# Arabidopsis thaliana Myosin-17 (XI-K)

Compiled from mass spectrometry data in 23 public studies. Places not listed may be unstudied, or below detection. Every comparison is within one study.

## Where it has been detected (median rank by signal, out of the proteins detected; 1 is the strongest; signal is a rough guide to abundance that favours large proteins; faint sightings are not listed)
- embryo — rank 800 of 1900 (1 study)
- leaf epidermis (Arabidopsis thaliana with Fusarium graminearum) — rank 1500 of 3600 (1 study)
- root — rank 2600 of 6600 (5 studies, 1800 to 2900)
- shoot — rank 2400 of 4400 (3 studies, 1700 to 3200)
- seedling — rank 2700 of 5600 (8 studies, middle half 2000 to 3300)
- whole plant — rank 3000 of 6500 (3 studies, 2100 to 3300)
- leaf — rank 2300 of 3800 (2 studies, 2100 to 2600)
- cell suspension culture — rank 3100 of 4800 (1 study)

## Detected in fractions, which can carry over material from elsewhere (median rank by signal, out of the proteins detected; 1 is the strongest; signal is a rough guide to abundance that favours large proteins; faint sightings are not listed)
- inflorescence, nuclei-enriched extract — rank 670 of 3200 (1 study)
- root, plasma membrane — rank 1300 of 4800 (1 study)

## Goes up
- nitrogen starvation vs control with nitrogen — Arabidopsis thaliana Col-0 plants — 1.6-fold (n=4)
- nitrogen starvation vs control with nitrogen, in atg5 knockout — Arabidopsis thaliana plants — 2.2-fold (n=4)
- nitrogen starvation vs control with nitrogen, in atg7 knockout — Arabidopsis thaliana plants — 1.6-fold (n=4)
- carbon starvation vs control with carbon, in atg8 nine-gene mutant — Arabidopsis thaliana plants — 2.1-fold (n=4)
- nitrogen starvation vs control with nitrogen, in atg8 nine-gene mutant — Arabidopsis thaliana plants — 1.6-fold (n=4)

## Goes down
- pNHP2 line vs wild type — leaves of 28-day-old Arabidopsis thaliana plants — 1.6-fold (n=3)